== Rattus norvegicus E3 ubiquitin-protein ligase XIAP (Xiap) [Q9R0I6] ==

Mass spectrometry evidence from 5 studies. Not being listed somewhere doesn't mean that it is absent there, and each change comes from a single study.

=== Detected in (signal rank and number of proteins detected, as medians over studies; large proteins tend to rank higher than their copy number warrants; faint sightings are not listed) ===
* cultured neuronal cells: no. 850 of 6300 (1 study)
* trigeminal ganglion: no. 1600 of 4800 (1 study)
* INS-1E cells: no. 5600 of 10000 (1 study)
* neurointermediate lobe of pituitary: no. 4900 of 7800 (1 study)

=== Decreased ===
* rat INS-1E insulinoma cells | thapsigargin 200 nM (24 h) vs untreated | 1.4-fold (n=2)

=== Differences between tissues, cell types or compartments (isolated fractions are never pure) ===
* Rattus norvegicus INS-1E cells | membrane fraction vs total lysate | 7.3-fold lower (n=3)